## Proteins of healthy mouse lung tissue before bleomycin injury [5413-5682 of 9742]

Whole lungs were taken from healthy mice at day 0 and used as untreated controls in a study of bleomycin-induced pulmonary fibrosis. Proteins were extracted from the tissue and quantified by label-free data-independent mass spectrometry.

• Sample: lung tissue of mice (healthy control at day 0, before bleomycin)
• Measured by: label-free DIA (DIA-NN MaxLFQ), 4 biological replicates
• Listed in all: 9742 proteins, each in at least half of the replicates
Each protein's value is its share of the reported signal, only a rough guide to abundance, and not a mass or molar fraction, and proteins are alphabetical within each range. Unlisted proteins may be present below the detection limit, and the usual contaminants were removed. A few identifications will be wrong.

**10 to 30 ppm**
Gene	Accession	Name
3110040N11Rik	Q3TDI7	Uncharacterized protein
9330159F19Rik	D3Z623	RIKEN cDNA 9330159F19 gene
Abcg1	Q64343	ATP-binding cassette sub-family G member 1
Abl2	Q4JIM5	Tyrosine-protein kinase ABL2
Acacb	E9Q4Z2	Acetyl-CoA carboxylase 2
Adamtsl4	Q80T21	ADAMTS-like protein 4
Adgrl3	Q80TS3	Adhesion G protein-coupled receptor L3
Adrb2	P18762	Beta-2 adrenergic receptor
Ag2	Q3UPL5	Uncharacterized protein C11orf96 homolog
Akap8l	Q9R0L7	A-kinase anchor protein 8-like
Akt1s1	Q9D1F4	Proline-rich AKT1 substrate 1
Alg3	Q8K2A8	Dol-P-Man:Man(5)GlcNAc(2)-PP-Dol alpha-1,3-mannosyltransferase
Alox5	P48999	Polyunsaturated fatty acid 5-lipoxygenase
Ap1g2	O88512	AP-1 complex subunit gamma-like 2
Apc	Q61315	Adenomatous polyposis coli protein
Arl13b	Q640N2	ADP-ribosylation factor-like protein 13B
Armt1	A6H630	Damage-control phosphatase ARMT1
Atad2	Q8CDM1	ATPase family AAA domain-containing protein 2
Atg2b	Q80XK6	Autophagy-related protein 2 homolog B
Atp2c1	Q80XR2	Calcium-transporting ATPase type 2C member 1
Atxn7l3b	Q3UD01	Ataxin-7-like protein 3B
B3glct	Q8BHT6	Beta-1,3-glucosyltransferase
Baz2a	Q91YE5	Bromodomain adjacent to zinc finger domain protein 2A
Bltp3a	B2KF50	UHRF1 (ICBP90) binding protein 1
Borcs5	Q9D920	BLOC-1-related complex subunit 5
C1ra	Q8CG16	Complement C1r-A subcomponent
Cacna1c	Q01815	Voltage-dependent L-type calcium channel subunit alpha-1C
Cand2	Q6ZQ73	Cullin-associated NEDD8-dissociated protein 2
Casq1	O09165	Calsequestrin-1
Ccdc170	D3YXL0	Coiled-coil domain containing 170
Ccdc68	Q8BVC4	Coiled-coil domain-containing protein 68
Ccdc90b	Q8C3X2	Coiled-coil domain-containing protein 90B, mitochondrial
Ccdc91	Q9D8L5	Coiled-coil domain-containing protein 91
Cd40	P27512	Tumor necrosis factor receptor superfamily member 5
Cd48	P18181	CD48 antigen
Cdc26	Q99JP4	Anaphase-promoting complex subunit CDC26
Cdhr4	H3BJZ2	Cadherin-related family member 4
Cdk2	P97377	Cyclin-dependent kinase 2
Cdk9	Q99J95	Cyclin-dependent kinase 9
Ceacam1	P31809	Cell adhesion molecule CEACAM1
Cers6	Q8C172	Ceramide synthase 6
Chd3	B1AR17	DNA helicase
Chmp7	Q8R1T1	Charged multivesicular body protein 7
Cnot8	Q9D8X5	CCR4-NOT transcription complex subunit 8
Col7a1	Q63870	Collagen alpha-1(VII) chain
Commd1	Q8K4M5	COMM domain-containing protein 1
Cox7a2l	Q61387	Cytochrome c oxidase subunit 7A2-like, mitochondrial
Cpne8	Q9DC53	Copine-8
Cul9	Q80TT8	Cullin-9
Cwf19l1	Q8CI33	CWF19-like protein 1
Cyyr1	Q8VIH7	Cysteine and tyrosine-rich protein 1
D8Ertd738e	Q8R1F0	Leydig cell tumor 10 kDa protein homolog
Daam2	Q80U19	Disheveled-associated activator of morphogenesis 2
Dars2	Q8BIP0	Aspartate--tRNA ligase, mitochondrial
Def6	Q8C2K1	Differentially expressed in FDCP 6
Desi1	Q9CQT7	Desumoylating isopeptidase 1
Dffa	O54786	DNA fragmentation factor subunit alpha
Dgat1	Q9Z2A7	Diacylglycerol O-acyltransferase 1
Dhx37	Q6NZL1	DEAH (Asp-Glu-Ala-His) box polypeptide 37
Dhx8	A2A4P0	ATP-dependent RNA helicase DHX8
Dmwd	Q08274	Dystrophia myotonica WD repeat-containing protein
Dnai1	Q8C0M8	Dynein axonemal intermediate chain 1
Dnajc17	Q91WT4	DnaJ homolog subfamily C member 17
Dph7	Q9CYU6	Diphthine methyltransferase
Dtymk	P97930	Thymidylate kinase
Dusp12	Q9D0T2	Dual specificity protein phosphatase 12
Dync2li1	Q8K0T2	Cytoplasmic dynein 2 light intermediate chain 1
Edem3	Q2HXL6	ER degradation-enhancing alpha-mannosidase-like protein 3
Ednra	Q61614	Endothelin-1 receptor
Eef1e1	Q9D1M4	Eukaryotic translation elongation factor 1 epsilon-1
Ehbp1	Q69ZW3	EH domain-binding protein 1
Exog	Q8C163	Nuclease EXOG, mitochondrial
Extl3	Q9WVL6	Exostosin-like 3
F9	P16294	Coagulation factor IX
Fam83b	Q0VBM2	Protein FAM83B
Fgd4	Q91ZT5	FYVE, RhoGEF and PH domain-containing protein 4
Fgfr3	Q61851	Fibroblast growth factor receptor 3
Fkbp2	P45878	Peptidyl-prolyl cis-trans isomerase FKBP2
Flad1	Q8R123	FAD synthase
Focad	A2AKG8	Focadhesin
Frmd4a	Q8BIE6	FERM domain-containing protein 4A
Frmd4b	Q920B0	FERM domain-containing protein 4B
Fsd1l	Q8BYN5	FSD1-like protein
Fuca1	Q99LJ1	Tissue alpha-L-fucosidase
Gap43	P06837	Neuromodulin
Gosr2	O35166	Golgi SNAP receptor complex member 2
Gpalpp1	Q69ZC8	GPALPP motifs-containing protein 1
Gpnmb	Q99P91	Transmembrane glycoprotein NMB
Gtf2e1	Q9D0D5	General transcription factor IIE subunit 1
Hcfc2	Q9D968	Host cell factor 2
Hdac6	Q9Z2V5	Protein deacetylase HDAC6
Hebp1	Q9R257	Heme-binding protein 1
Hlcs	Q920N2	Biotin--protein ligase
Hltf	Q6PCN7	Helicase-like transcription factor
Idua	P48441	Alpha-L-iduronidase
Ift122	Q6NWV3	Intraflagellar transport protein 122 homolog
Ift140	E9PY46	Intraflagellar transport protein 140 homolog
Ift52	Q62559	Intraflagellar transport protein 52 homolog
Ift70a1	Q99J38	Intraflagellar transport protein 70A1
Ift74	Q8BKE9	Intraflagellar transport protein 74 homolog
Igfbp5	Q07079	Insulin-like growth factor-binding protein 5
Ighg	P01863	Ig gamma-2A chain C region, A allele
Igkv12-44	A0A140T8M2	Immunoglobulin kappa variable 12-44
Ints11	Q9CWS4	Integrator complex subunit 11
Ints2	Q80UK8	Integrator complex subunit 2
Ipo11	Q8K2V6	Importin-11
Itprid2	Q922B9	Protein ITPRID2
Kiaa0513	Q8R0A7	Uncharacterized protein KIAA0513
Kifap3	P70188	Kinesin-associated protein 3
Kirrel1	Q80W68	Kin of IRRE-like protein 1
Kpna2	P52293	Importin subunit alpha-1
Lama1	P19137	Laminin subunit alpha-1
Ldlrap1	Q8C142	Low density lipoprotein receptor adapter protein 1
Leng8	Q8CBY3	Leukocyte receptor cluster member 8 homolog
Lgi3	Q8K406	Leucine-rich repeat LGI family member 3
Limk1	P53668	LIM domain kinase 1
Limk2	O54785	LIM domain kinase 2
Lrp5	Q91VN0	Low-density lipoprotein receptor-related protein 5
Lrrc20	Q8CI70	Leucine-rich repeat-containing protein 20
Lrrc40	Q9CRC8	Leucine-rich repeat-containing protein 40
Lsm3	P62311	U6 snRNA-associated Sm-like protein LSm3
Lurap1l	Q8K2P1	Leucine rich adaptor protein 1-like
Lzic	Q8K3C3	Protein LZIC
Madd	Q80U28	MAP kinase-activating death domain protein
Map3k2	Q61083	Mitogen-activated protein kinase kinase kinase 2
Map3k3	Q61084	Mitogen-activated protein kinase kinase kinase 3
Mcfd2	Q8K5B2	Multiple coagulation factor deficiency protein 2 homolog
Mcpt4	P21812	Mast cell protease 4
Med12	A2AGH6	Mediator of RNA polymerase II transcription subunit 12
Mindy3	Q9CV28	Ubiquitin carboxyl-terminal hydrolase MINDY-3
Mre11	Q61216	Double-strand break repair protein MRE11
Mroh1	E0CZ22	Maestro heat-like repeat-containing protein family member 1
Mrpl27	Q99N92	Large ribosomal subunit protein bL27m
Mrpl48	Q8JZS9	Large ribosomal subunit protein mL48
Mrpl58	Q8R035	Large ribosomal subunit protein mL62
Mrps10	Q80ZK0	Small ribosomal subunit protein uS10m
Mrps26	Q80ZS3	Small ribosomal subunit protein mS26
Mrto4	Q9D0I8	mRNA turnover protein 4 homolog
Mtcl2	E1U8D0	Microtubule cross-linking factor 2
Mthfsd	Q3URQ7	Methenyltetrahydrofolate synthase domain-containing protein
Mtres1	Q9CQF4	Mitochondrial transcription rescue factor 1
Mtrf1l	Q8BJU9	Peptide chain release factor 1-like, mitochondrial
Mtss1	Q8R1S4	Protein MTSS 1
Ncf1	Q09014	Neutrophil cytosol factor 1
Ncf2	O70145	Neutrophil cytosol factor 2
Nckipsd	Q9ESJ4	NCK-interacting protein with SH3 domain
Ncor1	Q60974	Nuclear receptor corepressor 1
Nek1	P51954	Serine/threonine-protein kinase Nek1
Nelfa	Q8BG30	Negative elongation factor A
Nemp1	Q6ZQE4	Nuclear envelope integral membrane protein 1
Nfil3	O08750	Nuclear factor interleukin-3-regulated protein
Nhsl3	A2A7S8	NHS-like protein 3
Nifk	Q91VE6	MKI67 FHA domain-interacting nucleolar phosphoprotein
Nmd3	Q99L48	60S ribosomal export protein NMD3
Nosip	Q9D6T0	Nitric oxide synthase-interacting protein
Nr2c2	P49117	Nuclear receptor subfamily 2 group C member 2
Nrbp1	Q99J45	Nuclear receptor-binding protein
Nsd1	O88491	Histone-lysine N-methyltransferase, H3 lysine-36 specific
Nup43	P59235	Nucleoporin Nup43
Nxn	P97346	Nucleoredoxin
Ogfod3	Q9D136	2-oxoglutarate and iron-dependent oxygenase domain-containing protein 3
Pan2	Q8BGF7	PAN2-PAN3 deadenylation complex catalytic subunit Pan2
Pcp4l1	Q6W8Q3	Purkinje cell protein 4-like protein 1
Pdcd11	Q6NS46	Protein RRP5 homolog
Pdk1	Q8BFP9	[Pyruvate dehydrogenase (acetyl-transferring)] kinase isozyme 1, mitochondrial
Pex6	Q99LC9	Peroxisomal ATPase PEX6
Pgam5	Q8BX10	Serine/threonine-protein phosphatase PGAM5, mitochondrial
Phf11	A6H5X4	PHD finger protein 11
Phf20l1	Q8CCJ9	PHD finger protein 20-like protein 1
Phyhd1	Q9DB26	Phytanoyl-CoA dioxygenase domain-containing protein 1
Pigg	D3Z3Y1	GPI ethanolamine phosphate transferase 2
Pla2g7	Q60963	Platelet-activating factor acetylhydrolase
Pld4	Q8BG07	5'-3' exonuclease PLD4
Plscr2	Q9DCW2	Phospholipid scramblase 2
Pm20d2	A3KG59	Xaa-Arg dipeptidase
Pold1	P52431	DNA polymerase delta catalytic subunit
Polr3a	B2RXC6	DNA-directed RNA polymerase subunit
Ppil6	Q9D6D8	Probable inactive peptidyl-prolyl cis-trans isomerase-like 6
Ppp1r1b	Q60829	Protein phosphatase 1 regulatory subunit 1B
Ppp4r2	Q0VGB7	Serine/threonine-protein phosphatase 4 regulatory subunit 2
Prex1	Q69ZK0	Phosphatidylinositol 3,4,5-trisphosphate-dependent Rac exchanger 1 protein
Prkdc	P97313	DNA-dependent protein kinase catalytic subunit
Prmt2	Q9R144	Protein arginine N-methyltransferase 2
Prpf40b	Q80W14	Pre-mRNA-processing factor 40 homolog B
Ptk2b	Q9QVP9	Protein-tyrosine kinase 2-beta
Pwp1	Q99LL5	Periodic tryptophan protein 1 homolog
Pxdc1	Q8JZU6	PX domain-containing protein 1
Q5R3X1	Q5R3X1	V(H) region of G5 Bb 2.2
Qtrt1	Q9JMA2	Queuine tRNA-ribosyltransferase catalytic subunit 1
Rab3ip	Q68EF0	Rab-3A-interacting protein
Rab4a	P56371	Ras-related protein Rab-4A
Rapgef3	Q8VCC8	Rap guanine nucleotide exchange factor 3
Rem1	O35929	GTP-binding protein REM 1
Rnaseh2c	Q9CQ18	Ribonuclease H2 subunit C
Rnf31	Q924T7	E3 ubiquitin-protein ligase RNF31
Robo2	Q7TPD3	Roundabout homolog 2
Rps24	P62849	Small ribosomal subunit protein eS24
Rpusd2	Q149F1	Pseudouridylate synthase RPUSD2
Rrp1	P56183	Ribosomal RNA processing protein 1 homolog A
Rxrb	P28704	Retinoic acid receptor RXR-beta
S100a1	P56565	Protein S100-A1
Sat2	Q6P8J2	Thialysine N-epsilon-acetyltransferase
Sdf2	Q9DCT5	Stromal cell-derived factor 2
Sema3c	Q62181	Semaphorin-3C
Senp7	Q8BUH8	Sentrin-specific protease 7
Serinc3	Q9QZI9	Serine incorporator 3
Sh2d3c	Q9QZS8	SH2 domain-containing protein 3C
Sipa1l3	G3X9J0	Signal-induced proliferation-associated 1-like protein 3
Slc16a3	P57787	Monocarboxylate transporter 4
Slc39a10	Q6P5F6	Zinc transporter ZIP10
Smg1	Q8BKX6	Serine/threonine-protein kinase SMG1
Snupn	Q80W37	Snurportin-1
Snx25	Q3ZT31	Sorting nexin-25
Soat1	Q61263	Sterol O-acyltransferase 1
Sos2	Q02384	Son of sevenless homolog 2
Sp110	Q8BVK9	Sp110 nuclear body protein
Spag7	Q7TNE3	Sperm-associated antigen 7
Spata6	Q3U6K5	Spermatogenesis-associated protein 6
Spns2	Q91VM4	Sphingosine-1-phosphate transporter SPNS2
Srcap	A0A087WNL7	Snf2-related CREBBP activator protein
Srpk1	O70551	SRSF protein kinase 1
Stard9	Q80TF6	StAR-related lipid transfer protein 9
Stk17b	Q8BG48	Serine/threonine-protein kinase 17B
Stk39	Q9Z1W9	STE20/SPS1-related proline-alanine-rich protein kinase
Stmnd1	Q6P3A1	Stathmin domain-containing protein 1
Stx8	O88983	Syntaxin-8
Syde1	Q9DBZ9	Rho GTPase-activating protein SYDE1
Synpo2l	Q8BWB1	Synaptopodin 2-like protein
Taf6	Q62311	Transcription initiation factor TFIID subunit 6
Taf9b	Q6NZA9	Transcription initiation factor TFIID subunit 9B
Tbck	Q8BM85	TBC domain-containing protein kinase-like protein
Tcaf2	Q921K8	TRPM8 channel-associated factor 2
Tcap	O70548	Telethonin
Tex2	Q6ZPJ0	Testis-expressed protein 2
Tinag	Q91XG7	Tubulointerstitial nephritis antigen
Tmed3	Q78IS1	Transmembrane emp24 domain-containing protein 3
Tmem135	Q9CYV5	Transmembrane protein 135
Tmem176b	Q9R1Q6	Transmembrane protein 176B
Tmem70	Q921N7	Transmembrane protein 70, mitochondrial
Tmem9b	Q9JJR8	Transmembrane protein 9B
Tnrc6c	Q3UHC0	Trinucleotide repeat-containing gene 6C protein
Traf5	P70191	TNF receptor-associated factor 5
Treml1	Q8K558	Trem-like transcript 1 protein
Trim21	Q62191	E3 ubiquitin-protein ligase TRIM21
Trim32	Q8CH72	E3 ubiquitin-protein ligase TRIM32
Tsc22d1	P62500	TSC22 domain family protein 1
Tspan11	Q9D1D1	Tetraspanin-11
Ttc4	Q8R3H9	Tetratricopeptide repeat protein 4
Tut4	B2RX14	Terminal uridylyltransferase 4
Txndc15	Q6P6J9	Thioredoxin domain-containing protein 15
Txnip	Q8BG60	Thioredoxin-interacting protein
Tyw1	Q8BJM7	S-adenosyl-L-methionine-dependent tRNA 4-demethylwyosine synthase TYW1
Ubr3	Q5U430	E3 ubiquitin-protein ligase UBR3
Ubr5	Q80TP3	E3 ubiquitin-protein ligase UBR5
Ubtd2	Q6PGH0	Ubiquitin domain-containing protein 2
Upf2	A2AT37	Regulator of nonsense transcripts 2
Usp54	Q8BL06	Ubiquitin carboxyl-terminal hydrolase 54
Wac	Q924H7	WW domain-containing adapter protein with coiled-coil
Wdr46	Q9Z0H1	WD repeat-containing protein 46
Wdr77	Q99J09	Methylosome protein WDR77
Wiz	O88286	Protein Wiz
Wtip	Q7TQJ8	Wilms tumor protein 1-interacting protein
Xxylt1	Q3U4G3	Xyloside xylosyltransferase 1
Yars2	Q8BYL4	Tyrosine--tRNA ligase, mitochondrial
Ythdc2	B2RR83	3'-5' RNA helicase YTHDC2
Ythdf1	P59326	YTH domain-containing family protein 1
Zbtb8os	Q505B7	Protein archease
Zfand6	Q9DCH6	AN1-type zinc finger protein 6
Znf622	Q91VY9	Cytoplasmic 60S subunit biogenesis factor ZNF622
Znrf2	Q71FD5	E3 ubiquitin-protein ligase ZNRF2